# HACL1 – 2-hydroxyacyl-CoA lyase 1 in Sus scrofa [A0A5G2R9E0]

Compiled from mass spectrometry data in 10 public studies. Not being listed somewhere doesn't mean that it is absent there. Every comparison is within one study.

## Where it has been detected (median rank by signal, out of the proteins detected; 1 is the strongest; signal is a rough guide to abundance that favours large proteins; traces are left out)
liver: #1500 of 3700 (2 studies, 660 to 2200)
pancreas: #2700 of 6900 (1 study)
anterior pituitary cells: #3500 of 6400 (1 study)
cerebral cortex: #3000 of 4600 (1 study)
longissimus dorsi muscle: #3400 of 5100 (1 study)
right ventricle: #3400 of 5000 (1 study)
lung: #4100 of 6100 (1 study)
pancreatic ductal organoids: #5500 of 8300 (1 study)

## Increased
240 days vs 60 days of age, in backfat of Ningxiang barrow pigs: 4.8× (n=3)